Dmel\CG8379 LD33793p, Drosophila melanogaster [Q7KSU3]

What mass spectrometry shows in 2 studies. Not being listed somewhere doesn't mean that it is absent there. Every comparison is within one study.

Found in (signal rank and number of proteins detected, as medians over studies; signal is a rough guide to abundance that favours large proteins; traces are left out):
* testis [#3200 of 5700 (1 study)]
* larva [#3000 of 5000 (1 study)]
* prepupa [#3700 of 6900 (1 study)]